**MTARC2 Mitochondrial amidoxime reducing component 2 in Sus scrofa**

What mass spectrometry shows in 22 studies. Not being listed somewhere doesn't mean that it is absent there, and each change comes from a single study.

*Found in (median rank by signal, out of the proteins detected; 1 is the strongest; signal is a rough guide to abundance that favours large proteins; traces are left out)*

- kidney | rank 69 of 3300 (1 study)
- glomerulus | rank 150 of 1400 (1 study)
- liver | rank 320 of 3700 (2 studies, 77 to 560)
- stomach fundus | rank 260 of 2400 (1 study)
- lung | rank 840 of 6100 (1 study)
- duodenum | rank 630 of 3500 (1 study)
- jejunum | rank 710 of 3500 (1 study)
- heart | rank 580 of 2400 (1 study)
- pancreas | rank 1000 of 6500 (2 studies, 900 to 1100)
- proximal colon | rank 780 of 3500 (1 study)
- heart left ventricle | rank 820 of 3500 (1 study)
- ileum | rank 890 of 3300 (1 study)
- stomach pylorus | rank 870 of 3000 (1 study)
- caudate nucleus | rank 1200 of 5100 (1 study)
- anterior pituitary cells | rank 1400 of 6400 (1 study)
- lung | rank 1300 of 4600 (1 study)
- distal colon | rank 1100 of 3200 (1 study)
- pancreatic ductal organoids | rank 1800 of 8300 (1 study)
- skeletal muscle | rank 1300 of 3000 (1 study)
- fermented sausage (Sus scrofa with Lactococcus lactis) | rank 1000 of 1900 (1 study)
- cecum | rank 1600 of 3500 (1 study)
- cerebral cortex | rank 2000 of 4600 (1 study)
- endometrium | rank 2500 of 5100 (1 study)
- granulosa cells | rank 2400 of 3700 (2 studies, 1900 to 3000)
- longissimus dorsi muscle | rank 2900 of 5100 (1 study)

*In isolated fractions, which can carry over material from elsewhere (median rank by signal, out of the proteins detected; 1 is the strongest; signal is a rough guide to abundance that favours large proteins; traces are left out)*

- gastric parietal cells, tubulovesicles | rank 34 of 2400 (1 study)
- gastric parietal cells, stimulation-associated vesicles | rank 62 of 2400 (1 study)
- liver, microsomes | rank 440 of 1800 (1 study)

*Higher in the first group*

- 6 months vs 0 months old, large-body Lijiang pigs, in longissimus dorsi muscle of large-body Lijiang pigs: 2.1-fold (n=3)
- 6 months vs 0 months old, small-body Lijiang pigs, in longissimus dorsi muscle of small-body Lijiang pigs: 2.1-fold (n=3)